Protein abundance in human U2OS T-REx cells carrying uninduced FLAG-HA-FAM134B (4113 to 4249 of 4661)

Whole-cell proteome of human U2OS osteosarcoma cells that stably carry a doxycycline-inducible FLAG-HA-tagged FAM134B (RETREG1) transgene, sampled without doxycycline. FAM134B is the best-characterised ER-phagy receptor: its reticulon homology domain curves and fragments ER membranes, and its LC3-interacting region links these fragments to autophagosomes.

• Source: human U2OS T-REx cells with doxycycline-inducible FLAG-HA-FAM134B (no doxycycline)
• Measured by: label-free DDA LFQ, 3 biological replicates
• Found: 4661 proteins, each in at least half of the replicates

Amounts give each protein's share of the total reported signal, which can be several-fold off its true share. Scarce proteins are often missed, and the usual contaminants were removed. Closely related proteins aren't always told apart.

{"Symbol": "ESPL1", "Protein": "Separin", "Amount (ppm)": 4, "Seen in": "3/3"}
{"Symbol": "RRAS", "Protein": "Ras-related protein R-Ras", "Amount (ppm)": 4, "Seen in": "3/3"}
{"Symbol": "TBP", "Protein": "TATA-box-binding protein", "Amount (ppm)": 4, "Seen in": "3/3"}
{"Symbol": "AAMDC", "Protein": "Mth938 domain-containing protein", "Amount (ppm)": 4, "Seen in": "3/3"}
{"Symbol": "EHHADH", "Protein": "Peroxisomal bifunctional enzyme", "Amount (ppm)": 4, "Seen in": "3/3"}
{"Symbol": "DOCK5", "Protein": "Dedicator of cytokinesis protein 5", "Amount (ppm)": 4, "Seen in": "3/3"}
{"Symbol": "MIEN1", "Protein": "Migration and invasion enhancer 1", "Amount (ppm)": 4, "Seen in": "3/3"}
{"Symbol": "ZFP91", "Protein": "E3 ubiquitin-protein ligase ZFP91", "Amount (ppm)": 4, "Seen in": "3/3"}
{"Symbol": "FBXO44", "Protein": "F-box only protein 44", "Amount (ppm)": 4, "Seen in": "3/3"}
{"Symbol": "FBXO3", "Protein": "F-box only protein 3", "Amount (ppm)": 4, "Seen in": "3/3"}
{"Symbol": "HEATR5A", "Protein": "HEAT repeat-containing protein 5A", "Amount (ppm)": 4, "Seen in": "3/3"}
{"Symbol": "RIOK2", "Protein": "Serine/threonine-protein kinase RIO2", "Amount (ppm)": 4, "Seen in": "3/3"}
{"Symbol": "DVL2", "Protein": "Segment polarity protein dishevelled homolog DVL-2", "Amount (ppm)": 4, "Seen in": "3/3"}
{"Symbol": "PCCB", "Protein": "Propionyl-CoA carboxylase beta chain, mitochondrial", "Amount (ppm)": 4, "Seen in": "3/3"}
{"Symbol": "ATP5MF", "Protein": "ATP synthase F(0) complex subunit f, mitochondrial", "Amount (ppm)": 3.9, "Seen in": "3/3"}
{"Symbol": "MTFR1L", "Protein": "Mitochondrial fission regulator 1-like", "Amount (ppm)": 3.9, "Seen in": "3/3"}
{"Symbol": "VPS37A", "Protein": "Vacuolar protein sorting-associated protein 37A", "Amount (ppm)": 3.9, "Seen in": "3/3"}
{"Symbol": "ASDURF", "Protein": "ASNSD1 upstream open reading frame protein", "Amount (ppm)": 3.9, "Seen in": "3/3"}
{"Symbol": "POLR3F", "Protein": "DNA-directed RNA polymerase III subunit RPC6", "Amount (ppm)": 3.9, "Seen in": "2/3"}
{"Symbol": "C2CD5", "Protein": "C2 domain-containing protein 5", "Amount (ppm)": 3.9, "Seen in": "3/3"}
{"Symbol": "RER1", "Protein": "Protein RER1", "Amount (ppm)": 3.9, "Seen in": "3/3"}
{"Symbol": "POP4", "Protein": "Ribonuclease P protein subunit p29", "Amount (ppm)": 3.9, "Seen in": "3/3"}
{"Symbol": "GNAO1", "Protein": "Guanine nucleotide-binding protein G(o) subunit alpha", "Amount (ppm)": 3.9, "Seen in": "3/3"}
{"Symbol": "ARMC9", "Protein": "LisH domain-containing protein ARMC9", "Amount (ppm)": 3.9, "Seen in": "3/3"}
{"Symbol": "STOM", "Protein": "Stomatin", "Amount (ppm)": 3.9, "Seen in": "3/3"}
{"Symbol": "MARS2", "Protein": "Methionine--tRNA ligase, mitochondrial", "Amount (ppm)": 3.9, "Seen in": "3/3"}
{"Symbol": "TRIM58", "Protein": "E3 ubiquitin-protein ligase TRIM58", "Amount (ppm)": 3.9, "Seen in": "3/3"}
{"Symbol": "SELENOM", "Protein": "Selenoprotein M", "Amount (ppm)": 3.9, "Seen in": "3/3"}
{"Symbol": "BRIP1", "Protein": "Fanconi anemia group J protein", "Amount (ppm)": 3.9, "Seen in": "3/3"}
{"Symbol": "EPN1", "Protein": "Epsin-1", "Amount (ppm)": 3.9, "Seen in": "3/3"}
{"Symbol": "DIAPH2", "Protein": "Protein diaphanous homolog 2", "Amount (ppm)": 3.9, "Seen in": "3/3"}
{"Symbol": "ASB6", "Protein": "Ankyrin repeat and SOCS box protein 6", "Amount (ppm)": 3.9, "Seen in": "3/3"}
{"Symbol": "FAM120B", "Protein": "Constitutive coactivator of peroxisome proliferator-activated receptor gamma", "Amount (ppm)": 3.8, "Seen in": "3/3"}
{"Symbol": "TRIM65", "Protein": "E3 ubiquitin-protein ligase TRIM65", "Amount (ppm)": 3.8, "Seen in": "3/3"}
{"Symbol": "ITPRIP", "Protein": "Inositol 1,4,5-trisphosphate receptor-interacting protein", "Amount (ppm)": 3.8, "Seen in": "3/3"}
{"Symbol": "SMG6", "Protein": "Telomerase-binding protein EST1A", "Amount (ppm)": 3.8, "Seen in": "3/3"}
{"Symbol": "ANKRD40", "Protein": "Ankyrin repeat domain-containing protein 40", "Amount (ppm)": 3.8, "Seen in": "3/3"}
{"Symbol": "UNC119B", "Protein": "Protein unc-119 homolog B", "Amount (ppm)": 3.8, "Seen in": "2/3"}
{"Symbol": "RBL1", "Protein": "Retinoblastoma-like protein 1", "Amount (ppm)": 3.8, "Seen in": "2/3"}
{"Symbol": "ACTR8", "Protein": "Actin-related protein 8", "Amount (ppm)": 3.8, "Seen in": "3/3"}
{"Symbol": "SEC14L1", "Protein": "SEC14-like protein 1", "Amount (ppm)": 3.8, "Seen in": "3/3"}
{"Symbol": "EIPR1", "Protein": "EARP and GARP complex-interacting protein 1", "Amount (ppm)": 3.8, "Seen in": "3/3"}
{"Symbol": "TUBGCP6", "Protein": "Gamma-tubulin complex component 6", "Amount (ppm)": 3.8, "Seen in": "3/3"}
{"Symbol": "RXRB", "Protein": "Retinoic acid receptor RXR-beta", "Amount (ppm)": 3.8, "Seen in": "3/3"}
{"Symbol": "FUT8", "Protein": "Alpha-(1,6)-fucosyltransferase", "Amount (ppm)": 3.8, "Seen in": "3/3"}
{"Symbol": "SMYD2", "Protein": "N-lysine methyltransferase SMYD2", "Amount (ppm)": 3.8, "Seen in": "3/3"}
{"Symbol": "LRRC57", "Protein": "Leucine-rich repeat-containing protein 57", "Amount (ppm)": 3.8, "Seen in": "3/3"}
{"Symbol": "COX16", "Protein": "Cytochrome c oxidase assembly protein COX16 homolog, mitochondrial", "Amount (ppm)": 3.8, "Seen in": "3/3"}
{"Symbol": "TUBGCP4", "Protein": "Gamma-tubulin complex component 4", "Amount (ppm)": 3.8, "Seen in": "3/3"}
{"Symbol": "TFCP2", "Protein": "Alpha-globin transcription factor CP2", "Amount (ppm)": 3.8, "Seen in": "3/3"}
{"Symbol": "OVCA2", "Protein": "Esterase OVCA2", "Amount (ppm)": 3.8, "Seen in": "3/3"}
{"Symbol": "ZFAND2B", "Protein": "AN1-type zinc finger protein 2B", "Amount (ppm)": 3.8, "Seen in": "3/3"}
{"Symbol": "RAD51C", "Protein": "DNA repair protein RAD51 homolog 3", "Amount (ppm)": 3.8, "Seen in": "3/3"}
{"Symbol": "OBSL1", "Protein": "Obscurin-like protein 1", "Amount (ppm)": 3.7, "Seen in": "2/3"}
{"Symbol": "TMEM205", "Protein": "Transmembrane protein 205", "Amount (ppm)": 3.7, "Seen in": "3/3"}
{"Symbol": "AMOT", "Protein": "Angiomotin", "Amount (ppm)": 3.7, "Seen in": "3/3"}
{"Symbol": "NRBF2", "Protein": "Nuclear receptor-binding factor 2", "Amount (ppm)": 3.7, "Seen in": "3/3"}
{"Symbol": "RALBP1", "Protein": "RalA-binding protein 1", "Amount (ppm)": 3.7, "Seen in": "3/3"}
{"Symbol": "HNRNPUL2", "Protein": "Heterogeneous nuclear ribonucleoprotein U-like protein 2", "Amount (ppm)": 3.7, "Seen in": "3/3"}
{"Symbol": "GIT2", "Protein": "ARF GTPase-activating protein GIT2", "Amount (ppm)": 3.7, "Seen in": "3/3"}
{"Symbol": "AMIGO2", "Protein": "Amphoterin-induced protein 2", "Amount (ppm)": 3.7, "Seen in": "3/3"}
{"Symbol": "NCAPG2", "Protein": "Condensin-2 complex subunit G2", "Amount (ppm)": 3.7, "Seen in": "3/3"}
{"Symbol": "OSBPL3", "Protein": "Oxysterol-binding protein-related protein 3", "Amount (ppm)": 3.7, "Seen in": "3/3"}
{"Symbol": "KBTBD4", "Protein": "Kelch repeat and BTB domain-containing protein 4", "Amount (ppm)": 3.7, "Seen in": "3/3"}
{"Symbol": "DDX41", "Protein": "Probable ATP-dependent RNA helicase DDX41", "Amount (ppm)": 3.7, "Seen in": "3/3"}
{"Symbol": "TSPYL1", "Protein": "Testis-specific Y-encoded-like protein 1", "Amount (ppm)": 3.7, "Seen in": "3/3"}
{"Symbol": "HERC2", "Protein": "E3 ubiquitin-protein ligase HERC2", "Amount (ppm)": 3.7, "Seen in": "3/3"}
{"Symbol": "NUBPL", "Protein": "Iron-sulfur cluster transfer protein NUBPL", "Amount (ppm)": 3.7, "Seen in": "3/3"}
{"Symbol": "MORF4L2", "Protein": "Mortality factor 4-like protein 2", "Amount (ppm)": 3.7, "Seen in": "3/3"}
{"Symbol": "TPST2", "Protein": "Protein-tyrosine sulfotransferase 2", "Amount (ppm)": 3.6, "Seen in": "3/3"}
{"Symbol": "BCKDHB", "Protein": "2-oxoisovalerate dehydrogenase subunit beta, mitochondrial", "Amount (ppm)": 3.6, "Seen in": "3/3"}
{"Symbol": "CASC3", "Protein": "Protein CASC3", "Amount (ppm)": 3.6, "Seen in": "3/3"}
{"Symbol": "SMARCAL1", "Protein": "SWI/SNF-related matrix-associated actin-dependent regulator of chromatin subfamily A-like protein 1", "Amount (ppm)": 3.6, "Seen in": "3/3"}
{"Symbol": "EXOG", "Protein": "Nuclease EXOG, mitochondrial", "Amount (ppm)": 3.6, "Seen in": "3/3"}
{"Symbol": "HAX1", "Protein": "HCLS1-associated protein X-1", "Amount (ppm)": 3.6, "Seen in": "3/3"}
{"Symbol": "ZNF281", "Protein": "Zinc finger protein 281", "Amount (ppm)": 3.6, "Seen in": "3/3"}
{"Symbol": "ATG101", "Protein": "Autophagy-related protein 101", "Amount (ppm)": 3.6, "Seen in": "3/3"}
{"Symbol": "LAMB1", "Protein": "Laminin subunit beta-1", "Amount (ppm)": 3.6, "Seen in": "3/3"}
{"Symbol": "TMED8", "Protein": "Protein TMED8", "Amount (ppm)": 3.6, "Seen in": "3/3"}
{"Symbol": "CMAS", "Protein": "N-acylneuraminate cytidylyltransferase", "Amount (ppm)": 3.6, "Seen in": "3/3"}
{"Symbol": "GPSM1", "Protein": "G-protein-signaling modulator 1", "Amount (ppm)": 3.6, "Seen in": "3/3"}
{"Symbol": "TERF2IP", "Protein": "Telomeric repeat-binding factor 2-interacting protein 1", "Amount (ppm)": 3.6, "Seen in": "3/3"}
{"Symbol": "RAPGEF6", "Protein": "Rap guanine nucleotide exchange factor 6", "Amount (ppm)": 3.6, "Seen in": "3/3"}
{"Symbol": "MMACHC", "Protein": "Cyanocobalamin reductase / alkylcobalamin dealkylase", "Amount (ppm)": 3.6, "Seen in": "3/3"}
{"Symbol": "COA1", "Protein": "Cytochrome c oxidase assembly factor 1 homolog", "Amount (ppm)": 3.6, "Seen in": "3/3"}
{"Symbol": "AKT1", "Protein": "RAC-alpha serine/threonine-protein kinase", "Amount (ppm)": 3.6, "Seen in": "3/3"}
{"Symbol": "NSRP1", "Protein": "Nuclear speckle splicing regulatory protein 1", "Amount (ppm)": 3.6, "Seen in": "3/3"}
{"Symbol": "CFAP99", "Protein": "Cilia- and flagella-associated protein 99", "Amount (ppm)": 3.6, "Seen in": "2/3"}
{"Symbol": "NMNAT1", "Protein": "Nicotinamide/nicotinic acid mononucleotide adenylyltransferase 1", "Amount (ppm)": 3.6, "Seen in": "3/3"}
{"Symbol": "CUSTOS", "Protein": "Protein CUSTOS", "Amount (ppm)": 3.6, "Seen in": "3/3"}
{"Symbol": "SPATS2", "Protein": "Spermatogenesis-associated serine-rich protein 2", "Amount (ppm)": 3.6, "Seen in": "3/3"}
{"Symbol": "UBTF", "Protein": "Nucleolar transcription factor 1", "Amount (ppm)": 3.6, "Seen in": "2/3"}
{"Symbol": "MED30", "Protein": "Mediator of RNA polymerase II transcription subunit 30", "Amount (ppm)": 3.6, "Seen in": "3/3"}
{"Symbol": "OTULINL", "Protein": "Inactive ubiquitin thioesterase OTULINL", "Amount (ppm)": 3.5, "Seen in": "2/3"}
{"Symbol": "EXOC6", "Protein": "Exocyst complex component 6", "Amount (ppm)": 3.5, "Seen in": "3/3"}
{"Symbol": "EP400", "Protein": "E1A-binding protein p400", "Amount (ppm)": 3.5, "Seen in": "3/3"}
{"Symbol": "KLHL11", "Protein": "Kelch-like protein 11", "Amount (ppm)": 3.5, "Seen in": "3/3"}
{"Symbol": "RABEP2", "Protein": "Rab GTPase-binding effector protein 2", "Amount (ppm)": 3.5, "Seen in": "3/3"}
{"Symbol": "SMCR8", "Protein": "Guanine nucleotide exchange protein SMCR8", "Amount (ppm)": 3.5, "Seen in": "3/3"}
{"Symbol": "SNRNP27", "Protein": "U4/U6.U5 small nuclear ribonucleoprotein 27 kDa protein", "Amount (ppm)": 3.5, "Seen in": "3/3"}
{"Symbol": "PDCD11", "Protein": "Protein RRP5 homolog", "Amount (ppm)": 3.5, "Seen in": "3/3"}
{"Symbol": "CPNE2", "Protein": "Copine-2", "Amount (ppm)": 3.5, "Seen in": "3/3"}
{"Symbol": "AIDA", "Protein": "Axin interactor, dorsalization-associated protein", "Amount (ppm)": 3.5, "Seen in": "3/3"}
{"Symbol": "CAMK1", "Protein": "Calcium/calmodulin-dependent protein kinase type 1", "Amount (ppm)": 3.5, "Seen in": "3/3"}
{"Symbol": "MCRIP2", "Protein": "MAPK regulated corepressor interacting protein 2", "Amount (ppm)": 3.5, "Seen in": "3/3"}
{"Symbol": "SVIP", "Protein": "Small VCP/p97-interacting protein", "Amount (ppm)": 3.5, "Seen in": "3/3"}
{"Symbol": "CACUL1", "Protein": "CDK2-associated and cullin domain-containing protein 1", "Amount (ppm)": 3.4, "Seen in": "3/3"}
{"Symbol": "XRCC4", "Protein": "DNA repair protein XRCC4", "Amount (ppm)": 3.4, "Seen in": "3/3"}
{"Symbol": "SEZ6L2", "Protein": "Seizure 6-like protein 2", "Amount (ppm)": 3.4, "Seen in": "3/3"}
{"Symbol": "NFYB", "Protein": "Nuclear transcription factor Y subunit beta", "Amount (ppm)": 3.4, "Seen in": "3/3"}
{"Symbol": "THNSL1", "Protein": "Threonine synthase-like 1", "Amount (ppm)": 3.4, "Seen in": "3/3"}
{"Symbol": "SMIM20", "Protein": "Small integral membrane protein 20", "Amount (ppm)": 3.4, "Seen in": "3/3"}
{"Symbol": "CARNMT1", "Protein": "Carnosine N-methyltransferase", "Amount (ppm)": 3.4, "Seen in": "3/3"}
{"Symbol": "TRAF1", "Protein": "TNF receptor-associated factor 1", "Amount (ppm)": 3.4, "Seen in": "3/3"}
{"Symbol": "INPP1", "Protein": "Inositol polyphosphate 1-phosphatase", "Amount (ppm)": 3.4, "Seen in": "3/3"}
{"Symbol": "TCEAL3/TCEAL5/TCEAL6", "Protein": "Transcription elongation factor A protein-like 3", "Amount (ppm)": 3.4, "Seen in": "3/3"}
{"Symbol": "ERLEC1", "Protein": "Endoplasmic reticulum lectin 1", "Amount (ppm)": 3.4, "Seen in": "3/3"}
{"Symbol": "BCL10", "Protein": "B-cell lymphoma/leukemia 10", "Amount (ppm)": 3.4, "Seen in": "3/3"}
{"Symbol": "LRRC14", "Protein": "Leucine-rich repeat-containing protein 14", "Amount (ppm)": 3.4, "Seen in": "3/3"}
{"Symbol": "NFAT5", "Protein": "Nuclear factor of activated T-cells 5", "Amount (ppm)": 3.4, "Seen in": "3/3"}
{"Symbol": "COG6", "Protein": "Conserved oligomeric Golgi complex subunit 6", "Amount (ppm)": 3.4, "Seen in": "3/3"}
{"Symbol": "TRAPPC2B/TRAPPC2", "Protein": "Trafficking protein particle complex subunit 2B", "Amount (ppm)": 3.4, "Seen in": "3/3"}
{"Symbol": "MAN1B1", "Protein": "Endoplasmic reticulum mannosyl-oligosaccharide 1,2-alpha-mannosidase", "Amount (ppm)": 3.3, "Seen in": "3/3"}
{"Symbol": "MTMR6", "Protein": "Phosphatidylinositol-3,5-bisphosphate 3-phosphatase MTMR6", "Amount (ppm)": 3.3, "Seen in": "3/3"}
{"Symbol": "SLC25A19", "Protein": "Mitochondrial thiamine pyrophosphate carrier", "Amount (ppm)": 3.3, "Seen in": "3/3"}
{"Symbol": "KIAA2013", "Protein": "Uncharacterized protein KIAA2013", "Amount (ppm)": 3.3, "Seen in": "3/3"}
{"Symbol": "AUH", "Protein": "Methylglutaconyl-CoA hydratase, mitochondrial", "Amount (ppm)": 3.3, "Seen in": "3/3"}
{"Symbol": "DTNBP1", "Protein": "Dysbindin", "Amount (ppm)": 3.3, "Seen in": "3/3"}
{"Symbol": "VRK2", "Protein": "Serine/threonine-protein kinase VRK2", "Amount (ppm)": 3.3, "Seen in": "3/3"}
{"Symbol": "IP6K1", "Protein": "Inositol hexakisphosphate kinase 1", "Amount (ppm)": 3.3, "Seen in": "3/3"}
{"Symbol": "DCP2", "Protein": "m7GpppN-mRNA hydrolase", "Amount (ppm)": 3.3, "Seen in": "3/3"}
{"Symbol": "ROBO1", "Protein": "Roundabout homolog 1", "Amount (ppm)": 3.3, "Seen in": "3/3"}
{"Symbol": "TFB1M", "Protein": "Dimethyladenosine transferase 1, mitochondrial", "Amount (ppm)": 3.3, "Seen in": "3/3"}
{"Symbol": "CARS2", "Protein": "Probable cysteine--tRNA ligase, mitochondrial", "Amount (ppm)": 3.3, "Seen in": "3/3"}
{"Symbol": "MTERF3", "Protein": "Transcription termination factor 3, mitochondrial", "Amount (ppm)": 3.3, "Seen in": "3/3"}
{"Symbol": "MPV17", "Protein": "Mitochondrial inner membrane protein Mpv17", "Amount (ppm)": 3.3, "Seen in": "3/3"}
{"Symbol": "ESF1", "Protein": "ESF1 homolog", "Amount (ppm)": 3.3, "Seen in": "3/3"}